# LDBPK_366520 (Carboxypeptidase, putative) in Leishmania donovani

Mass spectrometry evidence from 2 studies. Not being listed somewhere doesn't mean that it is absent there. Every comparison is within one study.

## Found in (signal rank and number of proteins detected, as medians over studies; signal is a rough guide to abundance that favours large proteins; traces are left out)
axenic amastigotes — rank 130 of 2500 (1 study)
cultured cells — rank 2600 of 5800 (2 studies, 1200 to 4100)

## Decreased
24 h putrescine starvation vs putrescine-supplemented 0 h [Leishmania donovani ornithine decarboxylase deletion (del-odc) promastigotes]: 2.2x (n=3)
48 h putrescine starvation vs putrescine-supplemented 0 h [Leishmania donovani ornithine decarboxylase deletion (del-odc) promastigotes]: 2.7x (n=3)
48 h spermidine starvation vs spermidine-supplemented 0 h [Leishmania donovani spermidine synthase deletion (del-spdsyn) promastigotes]: 2.3x (n=3)